Protein content of native human gastric mucus (rows 1–323 of 969)

Mucus was collected from the human stomach as a native reference for judging mucus made by gastric organoids. Gastric mucus is a gel built mainly from the secreted mucins MUC5AC, made by surface epithelial cells, and MUC6, made by gland cells. It protects the epithelium from acid and pepsin. The proteins were identified by label-free LC-MS/MS and ranked by spectral counts.

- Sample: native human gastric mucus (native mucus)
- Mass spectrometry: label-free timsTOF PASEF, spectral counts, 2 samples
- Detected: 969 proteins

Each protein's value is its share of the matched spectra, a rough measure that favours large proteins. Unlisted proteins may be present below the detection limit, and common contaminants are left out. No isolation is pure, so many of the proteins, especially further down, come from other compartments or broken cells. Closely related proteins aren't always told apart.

Rank,Symbol,Protein name,Share (%),Seen in
1,MUC5AC,Mucin-5AC,2,2/2
2,MYH9,Myosin-9,1.5,2/2
3,ALB,Albumin,1.2,2/2
4,FLNB,Filamin-B,0.98,2/2
5,ACTN4,Alpha-actinin-4,0.86,2/2
6,ACTB,"Actin, cytoplasmic 1",0.81,2/2
7,HSPA5,Endoplasmic reticulum chaperone BiP,0.76,2/2
8,FCGBP,IgGFc-binding protein,0.75,2/2
9,CLTC,Clathrin heavy chain 1,0.73,2/2
10,TF,Serotransferrin,0.71,2/2
11,SPTBN1,"Spectrin beta chain, non-erythrocytic 1",0.64,2/2
12,SPTAN1,"Spectrin alpha chain, non-erythrocytic 1",0.63,2/2
13,ATP1A1,Sodium/potassium-transporting ATPase subunit alpha-1,0.62,2/2
14,HSPA1A,Heat shock 70 kDa protein 1A,0.59,2/2
15,GSN,Gelsolin,0.58,2/2
16,A2M,Alpha-2-macroglobulin,0.58,2/2
17,C3,Complement C3,0.56,2/2
18,ALDH1A1,Aldehyde dehydrogenase 1A1,0.55,2/2
19,P4HB,Protein disulfide-isomerase,0.55,2/2
20,ATP5F1B,"ATP synthase F(1) complex subunit beta, mitochondrial",0.53,2/2
21,KRT8,"Keratin, type II cytoskeletal 8",0.52,2/2
22,HSPA8,Heat shock cognate 71 kDa protein,0.52,2/2
23,DSP,Desmoplakin,0.5,2/2
24,ATP5F1A,"ATP synthase F(1) complex subunit alpha, mitochondrial",0.49,2/2
25,HSP90B1,Endoplasmin,0.49,2/2
26,ACO2,"Aconitate hydratase, mitochondrial",0.48,2/2
27,ENO1,Alpha-enolase,0.48,2/2
28,PDIA3,Protein disulfide-isomerase A3,0.46,2/2
29,GAPDH,Glyceraldehyde-3-phosphate dehydrogenase,0.44,2/2
30,AKR1B10,Aldo-keto reductase family 1 member B10,0.43,2/2
31,ALDH3A1,"Aldehyde dehydrogenase, dimeric NADP-preferring",0.43,2/2
32,KRT18,"Keratin, type I cytoskeletal 18",0.42,2/2
33,PDIA4,Protein disulfide-isomerase A4,0.42,2/2
34,KRT19,"Keratin, type I cytoskeletal 19",0.41,2/2
35,MVP,Major vault protein,0.41,2/2
36,EEF2,Elongation factor 2,0.39,2/2
37,HSP90AA1,Heat shock protein HSP 90-alpha,0.39,2/2
38,SERPINA1,Alpha-1-antitrypsin,0.39,2/2
39,GPI,Glucose-6-phosphate isomerase,0.38,2/2
40,HADHA,"Trifunctional enzyme subunit alpha, mitochondrial",0.38,2/2
41,ANXA2,Annexin A2,0.37,2/2
42,LMNA,Prelamin-A/C,0.37,2/2
43,PGK1,Phosphoglycerate kinase 1,0.37,2/2
44,PKM,Pyruvate kinase PKM,0.36,2/2
45,TUBB,Tubulin beta chain,0.36,2/2
46,ALDOA,Fructose-bisphosphate aldolase A,0.36,2/2
47,VDAC1,Non-selective voltage-gated ion channel VDAC1,0.35,2/2
48,FLNA,Filamin-A,0.35,1/2
49,MDH2,"Malate dehydrogenase, mitochondrial",0.34,2/2
50,TPI1,Triosephosphate isomerase,0.34,2/2
51,ANXA10,Annexin A10,0.34,2/2
52,CBR1,Carbonyl reductase [NADPH] 1,0.34,2/2
53,MYH14,Myosin-14,0.33,2/2
54,IDH1,Isocitrate dehydrogenase [NADP] cytoplasmic,0.32,2/2
55,SELENBP1,Methanethiol oxidase,0.32,2/2
56,IGHG1,Immunoglobulin heavy constant gamma 1,0.31,2/2
57,HSPD1,"60 kDa heat shock protein, mitochondrial",0.31,2/2
58,AKR1C3,Aldo-keto reductase family 1 member C3,0.3,2/2
59,SQOR,"Sulfide:quinone oxidoreductase, mitochondrial",0.3,2/2
60,HSPA9,"Stress-70 protein, mitochondrial",0.3,2/2
61,TKT,Transketolase,0.29,2/2
62,VCP,Transitional endoplasmic reticulum ATPase,0.29,2/2
63,TUBA1B,Tubulin alpha-1B chain,0.29,2/2
64,FGB,Fibrinogen beta chain,0.29,2/2
65,ACADVL,"Very long-chain specific acyl-CoA dehydrogenase, mitochondrial",0.29,2/2
66,CA2,Carbonic anhydrase 2,0.28,2/2
67,ALDH2,"Aldehyde dehydrogenase, mitochondrial",0.28,2/2
68,UGDH,UDP-glucose 6-dehydrogenase,0.28,2/2
69,KRT20,"Keratin, type I cytoskeletal 20",0.28,2/2
70,IDH2,"Isocitrate dehydrogenase [NADP], mitochondrial",0.28,2/2
71,GDI2,Rab GDP dissociation inhibitor beta,0.28,2/2
72,RPN1,Dolichyl-diphosphooligosaccharide--protein glycosyltransferase subunit 1,0.28,2/2
73,FGG,Fibrinogen gamma chain,0.27,2/2
74,ATP2A2,Sarcoplasmic/endoplasmic reticulum calcium ATPase 2,0.27,2/2
75,ADH1C,Alcohol dehydrogenase 1C,0.27,2/2
76,SERPINB1,Leukocyte elastase inhibitor,0.27,2/2
77,PPIA,Peptidyl-prolyl cis-trans isomerase A,0.27,2/2
78,ANXA4,Annexin A4,0.27,2/2
79,HP,Haptoglobin,0.27,2/2
80,PTGR1,Prostaglandin reductase 1,0.27,2/2
81,PLEC,Plectin,0.26,2/2
82,CAP1,Adenylyl cyclase-associated protein 1,0.26,2/2
83,GKN1,Gastrokine-1,0.26,2/2
84,YWHAZ,14-3-3 protein zeta/delta,0.26,2/2
85,AGR2,Anterior gradient protein 2 homolog,0.26,2/2
86,EZR,Ezrin,0.26,2/2
87,IGHA1,Immunoglobulin heavy constant alpha 1,0.26,2/2
88,IGHM,Immunoglobulin heavy constant mu,0.25,2/2
89,UBA1,Ubiquitin-like modifier-activating enzyme 1,0.25,2/2
90,CA1,Carbonic anhydrase 1,0.25,2/2
91,CKMT1A,"Creatine kinase U-type, mitochondrial",0.25,2/2
92,CAT,Catalase,0.25,2/2
93,CKAP4,Cytoskeleton-associated protein 4,0.25,2/2
94,ACTR3,Actin-related protein 3,0.24,2/2
95,SERPINA3,Alpha-1-antichymotrypsin,0.24,2/2
96,PGD,"6-phosphogluconate dehydrogenase, decarboxylating",0.24,2/2
97,DYNC1H1,Cytoplasmic dynein 1 heavy chain 1,0.24,2/2
98,GLUD1,"Glutamate dehydrogenase 1, mitochondrial",0.24,2/2
99,HADHB,"Trifunctional enzyme subunit beta, mitochondrial",0.24,2/2
100,CTSD,Cathepsin D,0.23,2/2
101,H2BC11,Histone H2B type 1-J,0.23,2/2
102,COPA,Coatomer subunit alpha,0.23,2/2
103,CALR,Calreticulin,0.23,2/2
104,GANAB,Neutral alpha-glucosidase AB,0.23,2/2
105,HK1,Hexokinase-1,0.23,2/2
106,LDHB,L-lactate dehydrogenase B chain,0.22,2/2
107,PFN1,Profilin-1,0.22,2/2
108,EEF1A1,Elongation factor 1-alpha 1,0.22,2/2
109,SLC25A6,ADP/ATP translocase 3,0.22,2/2
110,FBP1,"Fructose-1,6-bisphosphatase 1",0.22,2/2
111,NDUFS1,"NADH-ubiquinone oxidoreductase 75 kDa subunit, mitochondrial",0.22,2/2
112,PRDX1,Peroxiredoxin-1,0.21,2/2
113,CKB,Creatine kinase B-type,0.21,2/2
114,SCIN,Scinderin,0.21,2/2
115,CANX,Calnexin,0.21,2/2
116,ANXA3,Annexin A3,0.21,2/2
117,FN1,Fibronectin,0.2,1/2
118,HBA1,Hemoglobin subunit alpha,0.2,2/2
119,GPD2,"Glycerol-3-phosphate dehydrogenase, mitochondrial",0.2,2/2
120,GMDS,"GDP-mannose 4,6 dehydratase",0.2,2/2
121,P0DOX7,Immunoglobulin kappa light chain,0.2,2/2
122,CTNNA1,Catenin alpha-1,0.2,2/2
123,ATP4A,Potassium-transporting ATPase alpha chain 1,0.2,2/2
124,FH,"Fumarate hydratase, mitochondrial",0.19,2/2
125,RACK1,Small ribosomal subunit protein RACK1,0.19,2/2
126,TUFM,"Elongation factor Tu, mitochondrial",0.19,2/2
127,UQCRC2,"Cytochrome b-c1 complex subunit 2, mitochondrial",0.19,2/2
128,PPIB,Peptidyl-prolyl cis-trans isomerase B,0.19,2/2
129,BLVRB,Flavin reductase (NADPH),0.19,2/2
130,H1-4,Histone H1.4,0.18,2/2
131,PRDX6,Peroxiredoxin-6,0.18,2/2
132,RPS3,Small ribosomal subunit protein uS3,0.18,2/2
133,HMGCS2,"Hydroxymethylglutaryl-CoA synthase, mitochondrial",0.18,2/2
134,ACTR2,Actin-related protein 2,0.18,2/2
135,CFL1,Cofilin-1,0.18,2/2
136,ETFA,"Electron transfer flavoprotein subunit alpha, mitochondrial",0.18,2/2
137,MDH1,"Malate dehydrogenase, cytoplasmic",0.18,2/2
138,NQO1,NAD(P)H dehydrogenase [quinone] 1,0.18,2/2
139,DDOST,Dolichyl-diphosphooligosaccharide--protein glycosyltransferase 48 kDa subunit,0.18,2/2
140,RPN2,Dolichyl-diphosphooligosaccharide--protein glycosyltransferase subunit 2,0.18,2/2
141,GOT1,"Aspartate aminotransferase, cytoplasmic",0.18,2/2
142,TALDO1,Transaldolase,0.18,2/2
143,GOT2,"Aspartate aminotransferase, mitochondrial",0.18,2/2
144,ACAT1,"Acetyl-CoA acetyltransferase, mitochondrial",0.18,2/2
145,GSTP1,Glutathione S-transferase P,0.18,2/2
146,TST,Thiosulfate sulfurtransferase,0.18,2/2
147,CAPN1,Calpain-1 catalytic subunit,0.18,2/2
148,PNP,Purine nucleoside phosphorylase,0.17,2/2
149,RPL4,Large ribosomal subunit protein uL4,0.17,2/2
150,PYGB,"Glycogen phosphorylase, brain form",0.17,2/2
151,FER1L6,Fer-1-like protein 6,0.17,2/2
152,FASN,Fatty acid synthase,0.17,1/2
153,CAPG,Macrophage-capping protein,0.17,2/2
154,CLIC1,Chloride intracellular channel protein 1,0.17,2/2
155,ALDH3A2,Aldehyde dehydrogenase family 3 member A2,0.17,2/2
156,MAOA,Amine oxidase [flavin-containing] A,0.17,2/2
157,QSOX1,Sulfhydryl oxidase 1,0.17,2/2
158,ARPC2,Actin-related protein 2/3 complex subunit 2,0.17,2/2
159,UQCRC1,"Cytochrome b-c1 complex subunit 1, mitochondrial",0.17,2/2
160,RPS3A,Small ribosomal subunit protein eS1,0.17,2/2
161,VCL,Vinculin,0.16,2/2
162,NNT,"NAD(P) transhydrogenase, mitochondrial",0.16,2/2
163,IGLL5,Immunoglobulin lambda-like polypeptide 5,0.16,2/2
164,RAB3D,Ras-related protein Rab-3D,0.16,2/2
165,DHRS7,Dehydrogenase/reductase SDR family member 7,0.16,2/2
166,DLD,"Dihydrolipoyl dehydrogenase, mitochondrial",0.16,2/2
167,ATP2A3,Sarcoplasmic/endoplasmic reticulum calcium ATPase 3,0.16,2/2
168,LDHA,L-lactate dehydrogenase A chain,0.16,2/2
169,SDHA,"Succinate dehydrogenase [ubiquinone] flavoprotein subunit, mitochondrial",0.16,2/2
170,ADH7,All-trans-retinol dehydrogenase [NAD(+)] ADH7,0.16,2/2
171,TAGLN2,Transgelin-2,0.16,2/2
172,RPLP0,Large ribosomal subunit protein uL10,0.16,2/2
173,FGA,Fibrinogen alpha chain,0.16,2/2
174,HSPG2,Basement membrane-specific heparan sulfate proteoglycan core protein,0.15,1/2
175,LTF,Lactotransferrin,0.15,1/2
176,AKR1C2,Aldo-keto reductase family 1 member C2,0.15,2/2
177,SUCLG2,"Succinate--CoA ligase [GDP-forming] subunit beta, mitochondrial",0.15,2/2
178,NME2,Nucleoside diphosphate kinase B,0.15,2/2
179,HPX,Hemopexin,0.15,2/2
180,CS,"Citrate synthase, mitochondrial",0.15,2/2
181,PGAM1,Phosphoglycerate mutase 1,0.15,2/2
182,DECR1,"2,4-dienoyl-CoA reductase [(3E)-enoyl-CoA-producing], mitochondrial",0.15,2/2
183,H4C1,Histone H4,0.15,2/2
184,ANXA5,Annexin A5,0.15,2/2
185,IQGAP2,Ras GTPase-activating-like protein IQGAP2,0.15,2/2
186,IQGAP1,Ras GTPase-activating-like protein IQGAP1,0.15,2/2
187,OGDH,2-oxoglutarate dehydrogenase complex component E1,0.15,2/2
188,AKR7A3,Aldo-keto reductase family 7 member A3,0.15,2/2
189,GALE,UDP-glucose 4-epimerase,0.15,2/2
190,CNDP2,Cytosolic non-specific dipeptidase,0.15,2/2
191,HNRNPA2B1,Heterogeneous nuclear ribonucleoproteins A2/B1,0.15,2/2
192,PDIA6,Protein disulfide-isomerase A6,0.15,2/2
193,VDAC2,Non-selective voltage-gated ion channel VDAC2,0.15,2/2
194,ARPC1A,Actin-related protein 2/3 complex subunit 1A,0.15,2/2
195,NCL,Nucleolin,0.15,2/2
196,RPL3,Large ribosomal subunit protein uL3,0.15,2/2
197,APOA1,Apolipoprotein A-I,0.14,2/2
198,AHCY,Adenosylhomocysteinase,0.14,2/2
199,RPSA,Small ribosomal subunit protein uS2,0.14,2/2
200,TFF2,Trefoil factor 2,0.14,2/2
201,WDR1,WD repeat-containing protein 1,0.14,2/2
202,CP,Ceruloplasmin,0.14,2/2
203,C4B,Complement C4-B,0.14,2/2
204,PEBP1,Phosphatidylethanolamine-binding protein 1,0.14,2/2
205,HNRNPK,Heterogeneous nuclear ribonucleoprotein K,0.14,2/2
206,AIFM1,"Apoptosis-inducing factor 1, mitochondrial",0.14,2/2
207,GFPT1,Glutamine--fructose-6-phosphate aminotransferase [isomerizing] 1,0.14,2/2
208,PFKL,"ATP-dependent 6-phosphofructokinase, liver type",0.14,2/2
209,HSP90AB1,Heat shock protein HSP 90-beta,0.14,2/2
210,COPB2,Coatomer subunit beta',0.14,2/2
211,GC,Vitamin D-binding protein,0.14,2/2
212,UGGT1,UDP-glucose:glycoprotein glucosyltransferase 1,0.14,2/2
213,RAB1A,Ras-related protein Rab-1A,0.13,2/2
214,PGA3,Pepsin A-3,0.13,2/2
215,RPL7,Large ribosomal subunit protein uL30,0.13,2/2
216,ATP5F1C,"ATP synthase F(1) complex subunit gamma, mitochondrial",0.13,2/2
217,RPS9,Small ribosomal subunit protein uS4,0.13,2/2
218,ARHGDIA,Rho GDP-dissociation inhibitor 1,0.13,2/2
219,TAGLN,Transgelin,0.13,2/2
220,RPS4X,"Small ribosomal subunit protein eS4, X isoform",0.13,2/2
221,PHB2,Prohibitin-2,0.13,2/2
222,PHB1,Prohibitin 1,0.13,2/2
223,ATP1B1,Sodium/potassium-transporting ATPase subunit beta-1,0.13,2/2
224,ALDOC,Fructose-bisphosphate aldolase C,0.13,2/2
225,ALDH9A1,4-trimethylaminobutyraldehyde dehydrogenase,0.13,2/2
226,ECH1,"Delta(3,5)-Delta(2,4)-dienoyl-CoA isomerase, mitochondrial",0.13,2/2
227,HADH,"Hydroxyacyl-coenzyme A dehydrogenase, mitochondrial",0.13,2/2
228,RAB7A,Ras-related protein Rab-7a,0.13,2/2
229,ACO1,Cytoplasmic aconitate hydratase,0.13,2/2
230,IGHG2,Immunoglobulin heavy constant gamma 2,0.13,2/2
231,CTNND1,Catenin delta-1,0.12,2/2
232,RAB27A,Ras-related protein Rab-27A,0.12,2/2
233,GLUL,Glutamine synthetase,0.12,2/2
234,AKR1A1,Aldo-keto reductase family 1 member A1,0.12,2/2
235,EPHX1,Epoxide hydrolase 1,0.12,2/2
236,MYL6,Myosin light polypeptide 6,0.12,2/2
237,CFH,Complement factor H,0.12,1/2
238,PRDX2,Peroxiredoxin-2,0.12,2/2
239,GSR,"Glutathione reductase, mitochondrial",0.12,2/2
240,CAPZB,F-actin-capping protein subunit beta,0.12,2/2
241,SERPINC1,Antithrombin-III,0.12,2/2
242,BSG,Basigin,0.12,2/2
243,MACROH2A1,Core histone macro-H2A.1,0.12,2/2
244,HSD17B4,Peroxisomal multifunctional enzyme type 2,0.12,2/2
245,POSTN,Periostin,0.12,1/2
246,LGALS4,Galectin-4,0.11,2/2
247,HSPE1,"10 kDa heat shock protein, mitochondrial",0.11,2/2
248,ERP44,Endoplasmic reticulum resident protein 44,0.11,2/2
249,LGALS3BP,Galectin-3-binding protein,0.11,2/2
250,PARK7,Parkinson disease protein 7,0.11,2/2
251,RPS11,Small ribosomal subunit protein uS17,0.11,2/2
252,COX4I1,"Cytochrome c oxidase subunit 4 isoform 1, mitochondrial",0.11,2/2
253,RPL6,Large ribosomal subunit protein eL6,0.11,2/2
254,ERLIN2,Erlin-2,0.11,2/2
255,PPIF,"Peptidyl-prolyl cis-trans isomerase F, mitochondrial",0.11,2/2
256,LYZ,Lysozyme C,0.11,2/2
257,GKN2,Gastrokine-2,0.11,2/2
258,FABP5,Fatty acid-binding protein 5,0.11,2/2
259,EEF1G,Elongation factor 1-gamma,0.11,2/2
260,RAB11B,Ras-related protein Rab-11B,0.11,2/2
261,GNB2,Guanine nucleotide-binding protein G(I)/G(S)/G(T) subunit beta-2,0.11,2/2
262,HPGD,15-hydroxyprostaglandin dehydrogenase [NAD(+)],0.1,2/2
263,HBD,Hemoglobin subunit delta,0.1,2/2
264,ALDH6A1,"Methylmalonate-semialdehyde/malonate-semialdehyde dehydrogenase [acylating], mitochondrial",0.1,2/2
265,CYP2S1,Cytochrome P450 2S1,0.1,2/2
266,EIF4A1,Eukaryotic initiation factor 4A-I,0.1,2/2
267,ME2,"NAD-dependent malic enzyme, mitochondrial",0.1,2/2
268,TMED10,Transmembrane emp24 domain-containing protein 10,0.1,2/2
269,NDUFV1,"NADH dehydrogenase [ubiquinone] flavoprotein 1, mitochondrial",0.1,2/2
270,SUCLG1,"Succinate--CoA ligase [ADP/GDP-forming] subunit alpha, mitochondrial",0.1,2/2
271,ORM1,Alpha-1-acid glycoprotein 1,0.099,2/2
272,ETFB,Electron transfer flavoprotein subunit beta,0.099,2/2
273,RPL9,Large ribosomal subunit protein uL6,0.099,2/2
274,ORM2,Alpha-1-acid glycoprotein 2,0.099,2/2
275,RPS2,Small ribosomal subunit protein uS5,0.099,2/2
276,RPS6,Small ribosomal subunit protein eS6,0.099,2/2
277,HNRNPH1,Heterogeneous nuclear ribonucleoprotein H,0.099,2/2
278,LIPF,Gastric triacylglycerol lipase,0.099,2/2
279,RPL10A,Large ribosomal subunit protein uL1,0.099,2/2
280,A1BG,Alpha-1B-glycoprotein,0.099,2/2
281,SLC25A3,Solute carrier family 25 member 3,0.099,2/2
282,HYOU1,Hypoxia up-regulated protein 1,0.099,2/2
283,ANXA11,Annexin A11,0.099,2/2
284,NDUFS2,"NADH dehydrogenase [ubiquinone] iron-sulfur protein 2, mitochondrial",0.099,2/2
285,PRDX5,"Peroxiredoxin-5, mitochondrial",0.095,2/2
286,TXN,Thioredoxin,0.095,2/2
287,DDX60,Probable ATP-dependent RNA helicase DDX60,0.095,2/2
288,SLC25A5,ADP/ATP translocase 2,0.095,2/2
289,EIF5A,Eukaryotic translation initiation factor 5A-1,0.095,2/2
290,ALDH7A1,Alpha-aminoadipic semialdehyde dehydrogenase,0.095,2/2
291,ERP29,Endoplasmic reticulum resident protein 29,0.095,2/2
292,RPL12,Large ribosomal subunit protein uL11,0.094,2/2
293,RPL18A,Large ribosomal subunit protein eL20,0.094,2/2
294,SERPINB6,Serpin B6,0.094,2/2
295,STT3A,Dolichyl-diphosphooligosaccharide--protein glycosyltransferase subunit STT3A,0.094,2/2
296,PDHB,"Pyruvate dehydrogenase E1 component subunit beta, mitochondrial",0.094,2/2
297,MCU,"Calcium uniporter protein, mitochondrial",0.094,2/2
298,LCP1,Plastin-2,0.094,2/2
299,CLIC6,Chloride intracellular channel protein 6,0.091,2/2
300,OXCT1,"Succinyl-CoA:3-ketoacid coenzyme A transferase 1, mitochondrial",0.09,2/2
301,LGALS3,Galectin-3,0.09,2/2
302,MYL12B,Myosin regulatory light chain 12B,0.09,2/2
303,RPS27A,Ubiquitin-ribosomal protein eS31 fusion protein,0.09,2/2
304,SLC4A1,Band 3 anion transport protein,0.09,2/2
305,RHOA,Transforming protein RhoA,0.09,2/2
306,NDRG1,Protein NDRG1,0.09,2/2
307,UGP2,UTP--glucose-1-phosphate uridylyltransferase,0.089,2/2
308,LRRC59,Leucine-rich repeat-containing protein 59,0.089,2/2
309,CYB5R1,NADH-cytochrome b5 reductase 1,0.089,2/2
310,LMAN1,Protein ERGIC-53,0.089,2/2
311,ANXA6,Annexin A6,0.089,2/2
312,ACTN1,Alpha-actinin-1,0.088,1/2
313,CPT1A,"Carnitine O-palmitoyltransferase 1, liver isoform",0.088,1/2
314,TGFBI,Transforming growth factor-beta-induced protein ig-h3,0.088,1/2
315,DNM2,Dynamin-2,0.086,2/2
316,CTSE,Cathepsin E,0.086,2/2
317,SLC25A24,Mitochondrial adenyl nucleotide antiporter SLC25A24,0.085,2/2
318,CMBL,Carboxymethylenebutenolidase homolog,0.085,2/2
319,AZGP1,Zinc-alpha-2-glycoprotein,0.085,2/2
320,RAP1BL/RAP1B,Ras-related protein Rap-1b-like protein,0.085,2/2
321,ATP4B,Potassium-transporting ATPase subunit beta,0.085,2/2
322,H2AC21,Histone H2A type 2-B,0.085,2/2
323,HLA-A,"HLA class I histocompatibility antigen, A alpha chain",0.085,2/2

MUC5AC ranks first, and FCGBP, a protein that binds mucins in secreted mucus, is also near the top. Much of the rest is intracellular material such as cytoskeletal proteins, ER chaperones, glycolytic enzymes and mitochondrial ATP synthase, which points to shed epithelial cells trapped in the gel. Albumin, transferrin, alpha-2-macroglobulin and complement C3 show that plasma contributes to the sample. Values are each protein's share of all spectral counts, not absolute amounts.